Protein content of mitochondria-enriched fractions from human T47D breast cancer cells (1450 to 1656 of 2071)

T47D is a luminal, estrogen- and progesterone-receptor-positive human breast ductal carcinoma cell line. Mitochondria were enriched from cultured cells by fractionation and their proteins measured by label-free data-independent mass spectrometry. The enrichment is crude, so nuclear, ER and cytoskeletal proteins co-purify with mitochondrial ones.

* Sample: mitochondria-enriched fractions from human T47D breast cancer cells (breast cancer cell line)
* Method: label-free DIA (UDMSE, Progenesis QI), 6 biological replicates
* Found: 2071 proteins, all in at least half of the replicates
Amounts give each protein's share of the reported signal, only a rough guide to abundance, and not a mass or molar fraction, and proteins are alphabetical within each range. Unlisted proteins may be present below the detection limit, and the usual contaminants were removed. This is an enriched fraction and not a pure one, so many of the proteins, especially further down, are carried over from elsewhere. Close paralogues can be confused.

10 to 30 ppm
ATP-binding cassette sub-family A member 13 (ABCA13): usual location: cytoplasmic vesicle membrane; ABC-type organic anion transporter ABCA8 (ABCA8): usual location: cell membrane and basolateral cell membrane; Palmitoyl-protein thioesterase ABHD10, mitochondrial (ABHD10): usual location: mitochondrion; Phosphatidylserine lipase ABHD16A (ABHD16A): usual location: membrane; A disintegrin and metalloproteinase with thrombospondin motifs 20 (ADAMTS20): usual location: secreted and extracellular space; Adenosine kinase (ADK): usual location: nucleus and cytoplasm; Activity-dependent neuroprotector homeobox protein (ADNP): usual location: nucleus and chromosome; Acylglycerol kinase, mitochondrial (AGK): usual location: mitochondrion; Ankyrin repeat domain-containing protein 31 (ANKRD31): usual location: nucleus and chromosome; Amyloid beta precursor like protein 2 (APLP2): usual location: cell membrane and nucleus; ATPase family AAA domain-containing protein 3A (ATAD3A): usual location: mitochondrion; Phospholipid-transporting ATPase IF (ATP11B): usual location: recycling endosome membrane and early endosome; ATP synthase F(0) complex subunit e, mitochondrial (ATP5ME): usual location: mitochondrion; BAI1-associated protein 3 (BAIAP3): usual location: cytoplasm and cytosol; Transcription factor TFIIIB component B'' homolog (BDP1): usual location: nucleus; Bridging integrator 3 (BIN3): usual location: cytoplasm and cytoskeleton; Transcription factor IIIB 90 kDa subunit (BRF1): usual location: nucleus; Butyrophilin subfamily 2 member A2 (BTN2A2): usual location: membrane; Voltage-dependent P/Q-type calcium channel subunit alpha-1A (CACNA1A): usual location: cell membrane; Voltage-dependent L-type calcium channel subunit beta-1 (CACNB1): usual location: cell membrane and sarcolemma; Caldesmon (CALD1): usual location: cytoplasm and cytoskeleton; Calmodulin-regulated spectrin-associated protein 1 (CAMSAP1): usual location: cytoplasm and cytoskeleton.
Calpain small subunit 2 (CAPNS2): usual location: cytoplasm and cell membrane; Peripheral plasma membrane protein CASK (CASK): usual location: nucleus and cytoplasm; Coiled-coil domain-containing protein 13 (CCDC13): usual location: cytoplasm and cytoskeleton; Mitochondrial potassium channel (CCDC51): usual location: mitochondrion; Coiled-coil domain-containing protein 88B (CCDC88B): usual location: membrane and cytoplasm; Serine-rich coiled-coil domain-containing protein 2 (CCSER2): usual location: cytoplasm and cytoskeleton; CD109 antigen (CD109): usual location: cell membrane; HLA class II histocompatibility antigen gamma chain (CD74): usual location: cell membrane and endoplasmic reticulum; Centromere-associated protein E (CENPE): usual location: chromosome and centromere; Centrosomal protein of 295 kDa (CEP295): usual location: cytoplasm and cytoskeleton; Chromodomain-helicase-DNA-binding protein 1 (CHD1): usual location: nucleus and cytoplasm; Ciliary microtubule-associated protein 2 (CIMAP2); Cyclic nucleotide-gated channel beta-3 (CNGB3): usual location: cell membrane; Contactin-2 (CNTN2): usual location: cell membrane; Contactin-associated protein-like 2 (CNTNAP2): usual location: membrane and cell projection; Coatomer subunit beta' (COPB2): usual location: cytoplasm and cytosol; Very large A-kinase anchor protein (CRYBG3); Cullin-4A (CUL4A); Probable ATP-dependent RNA helicase DDX17 (DDX17): usual location: nucleus and nucleolus; Nucleolar RNA helicase 2 (DDX21): usual location: nucleus and nucleolus; ATP-dependent RNA helicase DDX39A (DDX39A/DDX39B): usual location: nucleus and cytoplasm; Probable ATP-dependent RNA helicase DDX46 (DDX46): usual location: nucleus and cajal body.
ATP-dependent RNA helicase DDX51 (DDX51): usual location: nucleus and nucleolus; Probable ATP-dependent RNA helicase DDX60-like (DDX60L); DENN domain-containing protein 2A (DENND2A): usual location: cytoplasm and cytoskeleton; DENN domain-containing protein 2B (DENND2B): usual location: cytoplasm and cell cortex; ATP-dependent RNA helicase DHX15 (DHX15): usual location: nucleus and nucleolus; Death-inducer obliterator 1 (DIDO1): usual location: cytoplasm and nucleus; Dedicator of cytokinesis protein 6 (DOCK6): usual location: cytoplasm and perinuclear region; Dedicator of cytokinesis protein 7 (DOCK7): usual location: cell projection and axon; Cytoplasmic dynein 1 light intermediate chain 2 (DYNC1LI2): usual location: cytoplasm and cytoskeleton; EH domain-containing protein 1 (EHD1): usual location: recycling endosome membrane and early endosome membrane; Eukaryotic translation initiation factor 2A (EIF2A); Eukaryotic translation initiation factor 3 subunit A (EIF3A): usual location: cytoplasm; Eukaryotic translation initiation factor 4 gamma 2 (EIF4G2); DNA excision repair protein ERCC-6-like (ERCC6L): usual location: chromosome and centromere; ERI1 exoribonuclease 2 (ERI2); EvC complex member EVC (EVC): usual location: cell membrane and cytoplasm; RNA-binding protein EWS (EWSR1): usual location: nucleus and cytoplasm; Exonuclease 1 (EXO1): usual location: nucleus; Constitutive coactivator of peroxisome proliferator-activated receptor gamma (FAM120B): usual location: nucleus; Protein FAM186A (FAM186A); Protein FAM221B (FAM221B); Fibrillin-1 (FBN1): usual location: secreted and extracellular space.
FH1/FH2 domain-containing protein 3 (FHOD3): usual location: cytoplasm and cytoskeleton; Follistatin-related protein 5 (FSTL5): usual location: secreted; G-protein-signaling modulator 1 (GPSM1): usual location: cytoplasm and cytosol; GRIP1-associated protein 1 (GRIPAP1): usual location: early endosome membrane and recycling endosome membrane; G protein-coupled receptor kinase 5 (GRK5): usual location: cytoplasm and nucleus; Genetic suppressor element 1 (GSE1); General transcription factor 3C polypeptide 4 (GTF3C4): usual location: nucleus; Putative GTP-binding protein 6 (GTPBP6); Histone H1.10 (H1-10): usual location: nucleus and chromosome; Vigilin (HDLBP): usual location: cytoplasm and nucleus; E3 ubiquitin-protein ligase HECTD1 (HECTD1); Probable E3 ubiquitin-protein ligase HECTD2 (HECTD2); Hexokinase-2 (HK2): usual location: mitochondrion and cytoplasm; Iron-sulfur cluster assembly factor IBA57, mitochondrial (IBA57): usual location: mitochondrion; Pro-interleukin-16 (IL16): usual location: secreted and cytoplasm; Inner centromere protein (INCENP): usual location: nucleus and chromosome; Integrator complex subunit 4 (INTS4): usual location: nucleus and cytoplasm; Importin-9 (IPO9): usual location: cytoplasm and nucleus; Integrin alpha-6 (ITGA6): usual location: cell membrane; Histone acetyltransferase KAT6B (KAT6B): usual location: nucleus; Lysine-specific demethylase 4A (KDM4A): usual location: nucleus; Lysine-specific demethylase 5C (KDM5C): usual location: nucleus.
Uncharacterized protein KIAA1671 (KIAA1671); Kinesin-like protein KIF16B (KIF16B): usual location: cytoplasm and cytoskeleton; Kelch-like protein 20 (KLHL20): usual location: cytoplasm and perinuclear region; Histone-lysine N-methyltransferase 2C (KMT2C): usual location: nucleus; Ladinin-1 (LAD1): usual location: secreted and extracellular space; Laminin subunit beta-1 (LAMB1): usual location: secreted and extracellular space; Laminin subunit beta-3 (LAMB3): usual location: secreted and extracellular space; LEM domain-containing protein 2 (LEMD2): usual location: nucleus and cytoplasm; Galectin-3 (LGALS3): usual location: cytoplasm and nucleus; DNA ligase 3 (LIG3): usual location: mitochondrion and nucleus; Cell growth-regulating nucleolar protein (LYAR): usual location: nucleus and nucleolus; Mastermind-like protein 3 (MAML3): usual location: nucleus; Mitogen-activated protein kinase kinase kinase kinase 5 (MAP4K5): usual location: cytoplasm; Methionine--tRNA ligase, cytoplasmic (MARS1): usual location: cytoplasm and cytosol; Matrilin-2 (MATN2): usual location: secreted; Mediator of RNA polymerase II transcription subunit 13 (MED13): usual location: nucleus; DNA mismatch repair protein Mlh1 (MLH1): usual location: nucleus and chromosome; M-phase phosphoprotein 9 (MPHOSPH9): usual location: cytoplasm and cytoskeleton; Large ribosomal subunit protein bL28m (MRPL28): usual location: mitochondrion; Small ribosomal subunit protein mS22 (MRPS22): usual location: mitochondrion; Small ribosomal subunit protein uS5m (MRPS5): usual location: mitochondrion; Myosin-13 (MYH13): usual location: cytoplasm and myofibril.
Myosin-7 (MYH7): usual location: cytoplasm and myofibril; N-acetylated-alpha-linked acidic dipeptidase 2 (NAALAD2): usual location: cell membrane; Alpha-soluble NSF attachment protein (NAPA): usual location: cell membrane; NADH dehydrogenase [ubiquinone] 1 alpha subcomplex subunit 10, mitochondrial (NDUFA10): usual location: mitochondrion; NADH dehydrogenase [ubiquinone] flavoprotein 2, mitochondrial (NDUFV2): usual location: mitochondrion; Neurofilament medium polypeptide (NEFM): usual location: cytoplasm and cytoskeleton; Nephrocystin-3 (NPHP3): usual location: cell projection and cilium; Nuclear pore complex protein Nup160 (NUP160): usual location: nucleus and nuclear pore complex; OCIA domain-containing protein 2 (OCIAD2): usual location: endosome and mitochondrion; Outer dynein arm-docking complex subunit 4 (ODAD4): usual location: cytoplasm and cytoskeleton; Outer dense fiber protein 2 (ODF2): usual location: cytoplasm and cytoskeleton; 2-oxoglutarate dehydrogenase-like, mitochondrial (OGDHL): usual location: mitochondrion; Proliferation-associated protein 2G4 (PA2G4): usual location: cytoplasm and nucleus; Polyadenylate-binding protein 1 (PABPC1): usual location: cytoplasm and stress granule; Partitioning defective 3 homolog B (PARD3B): usual location: endomembrane system and cell junction; Protein mono-ADP-ribosyltransferase PARP14 (PARP14): usual location: nucleus and cytoplasm; PCNA-interacting partner (PARPBP): usual location: cytoplasm and nucleus; Poly(rC)-binding protein 3 (PCBP3): usual location: cytoplasm; Protocadherin alpha-4 (PCDHA4): usual location: cell membrane; Protocadherin gamma-C3 (PCDHGC3): usual location: cell membrane; Dual specificity calcium/calmodulin-dependent 3',5'-cyclic nucleotide phosphodiesterase 1B (PDE1B): usual location: cytoplasm and cytosol; PDZ domain-containing RING finger protein 4 (PDZRN4).
Peroxisomal biogenesis factor 19 (PEX19): usual location: cytoplasm and peroxisome; Phosphoglycerate kinase 1 (PGK1/PGK2): usual location: cytoplasm and cytosol; PHD finger protein 20 (PHF20): usual location: nucleus; Serine/threonine-protein kinase N2 (PKN2): usual location: cytoplasm and nucleus; Patatin-like phospholipase domain-containing protein 6 (PNPLA6): usual location: endoplasmic reticulum; Putative beta-actin-like protein 3 (POTEKP): usual location: cytoplasm and cytoskeleton; Peptidyl-prolyl cis-trans isomerase E (PPIE): usual location: nucleus; Inositol hexakisphosphate and diphosphoinositol-pentakisphosphate kinase 2 (PPIP5K2): usual location: cytoplasm and cytosol; Protein phosphatase 1 regulatory subunit 12B (PPP1R12B): usual location: cytoplasm and cytoskeleton; Serine/threonine-protein phosphatase 2A 65 kDa regulatory subunit A alpha isoform (PPP2R1A): usual location: cytoplasm and nucleus; Serine/threonine-protein phosphatase 2A regulatory subunit B'' subunit alpha (PPP2R3A); Serine/threonine-protein phosphatase 2A 56 kDa regulatory subunit gamma isoform (PPP2R5C/PPP2R5D): usual location: nucleus and chromosome; Pre-mRNA-processing factor 40 homolog A (PRPF40A): usual location: nucleus; Prostaglandin reductase 2 (PTGR2): usual location: cytoplasm; Tyrosine-protein phosphatase non-receptor type 12 (PTPN12): usual location: cytoplasm and cell junction; Glycogen phosphorylase, brain form (PYGB); Glutamine--tRNA ligase (QARS1): usual location: cytoplasm and cytosol; DNA repair protein RAD50 (RAD50): usual location: nucleus and chromosome; Rap guanine nucleotide exchange factor 2 (RAPGEF2): usual location: cytoplasm and perinuclear region; Rap guanine nucleotide exchange factor 3 (RAPGEF3): usual location: endomembrane system; RNA exonuclease 1 homolog (REXO1): usual location: nucleus; RIMS-binding protein 3C (RIMBP3C/RIMBP3B/RIMBP3): usual location: cytoplasm and cytoskeleton.
Regulating synaptic membrane exocytosis protein 1 (RIMS1): usual location: cell membrane and synapse; Regulator of microtubule dynamics protein 2 (RMDN2): usual location: membrane and cytoplasm; Oxygen-regulated protein 1 (RP1): usual location: cytoplasm and cytoskeleton; Protein fantom (RPGRIP1L): usual location: cytoplasm and cytoskeleton; Large ribosomal subunit protein uL1 (RPL10A): usual location: cytoplasm; Large ribosomal subunit protein uL5 (RPL11): usual location: nucleus and nucleolus; Small ribosomal subunit protein uS3 (RPS3): usual location: cytoplasm and nucleus; Ribosomal protein S6 kinase alpha-3 (RPS6KA3): usual location: nucleus and cytoplasm; Ryanodine receptor 2 (RYR2/TPD52): usual location: sarcoplasmic reticulum membrane; Protein transport protein Sec23B (SEC23B): usual location: cytoplasmic vesicle and copii-coated vesicle membrane; Septin-8 (SEPTIN8): usual location: cytoplasm and cytoskeleton; Splicing factor 3A subunit 1 (SF3A1): usual location: nucleus; SH3 domain-containing kinase-binding protein 1 (SH3KBP1): usual location: cytoplasm and cytoskeleton; SH3 and PX domain-containing protein 2B (SH3PXD2B): usual location: cytoplasm and cell projection; Telomerase-binding protein EST1A (SMG6): usual location: nucleus and nucleolus; Sphingomyelin phosphodiesterase 4 (SMPD4): usual location: endoplasmic reticulum and Golgi; Beta-2-syntrophin (SNTB2): usual location: membrane and cytoplasmic vesicle; Gamma-2-syntrophin (SNTG2): usual location: cell membrane and sarcolemma; Sperm-associated antigen 5 (SPAG5): usual location: cytoplasm and cytoskeleton; Spermatogenesis-associated protein 13 (SPATA13): usual location: cytoplasm and cell projection; Stromal interaction molecule 2 (STIM2): usual location: endoplasmic reticulum; Sperm-tail PG-rich repeat-containing protein 2 (STPG2).
E3 ubiquitin-protein ligase CHIP (STUB1): usual location: cytoplasm and nucleus; Syntaxin-binding protein 4 (STXBP4): usual location: cytoplasm; SUN domain-containing protein 1 (SUN1): usual location: nucleus; Synaptonemal complex protein 2-like (SYCP2L): usual location: nucleus and chromosome; Nesprin-3 (SYNE3): usual location: nucleus and rough endoplasmic reticulum; Transcription initiation factor TFIID subunit 1-like (TAF1L): usual location: nucleus; Threonine--tRNA ligase, mitochondrial (TARS2): usual location: mitochondrion; Trichoplein keratin filament-binding protein (TCHP): usual location: cytoplasm and cytoskeleton; Tensin-1 (TNS1): usual location: cell surface and cell junction; Tensin-3 (TNS3): usual location: cell junction and focal adhesion; Thyrotropin-releasing hormone-degrading ectoenzyme (TRHDE): usual location: membrane; E3 ubiquitin-protein ligase TRIP12 (TRIP12): usual location: nucleus and nucleoplasm; Tuberin (TSC2): usual location: lysosome and cytoplasm; Tetratricopeptide repeat protein 28 (TTC28): usual location: cytoplasm and cytoskeleton; Tubby-related protein 1 (TULP1): usual location: cytoplasm and cell membrane; Terminal uridylyltransferase 7 (TUT7): usual location: cytoplasm; Protein unc-13 homolog B (UNC13B); Ubiquitin carboxyl-terminal hydrolase 9Y (USP9Y); UV-stimulated scaffold protein A (UVSSA): usual location: chromosome; Valine--tRNA ligase (VARS1); Actin nucleation-promoting factor WASL (WASL): usual location: cytoplasm and cytoskeleton; WD repeat-containing protein 17 (WDR17).
Exportin-5 (XPO5): usual location: nucleus and cytoplasm; Palmitoyltransferase ZDHHC5 (ZDHHC5): usual location: cell membrane and synapse; Zinc finger C3H1 domain-containing protein (ZFC3H1): usual location: nucleus; 5'-3' DNA helicase ZGRF1 (ZGRF1): usual location: nucleus; Zinc finger protein 541 (ZNF541): usual location: nucleus; Zinc finger protein 780B (ZNF780B/ZNF780A): usual location: nucleus; Zinc finger protein 804A (ZNF804A); Zinc finger protein 845 (ZNF845): usual location: nucleus; Zinc finger ZZ-type and EF-hand domain-containing protein 1 (ZZEF1).